AUP1 – AUP1 lipid droplet regulating VLDL assembly factor in Chlorocebus sabaeus

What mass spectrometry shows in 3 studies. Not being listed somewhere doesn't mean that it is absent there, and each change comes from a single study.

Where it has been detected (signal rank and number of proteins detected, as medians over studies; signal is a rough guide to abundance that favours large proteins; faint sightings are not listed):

COS-7 cells  #2100 of 7900 (1 study)
Vero E6 cells  #1600 of 4000 (1 study)
Vero E6 cells (Chlorocebus sabaeus with Severe acute respiratory syndrome coronavirus 2)  #2100 of 4300 (2 studies, 2000 to 2100)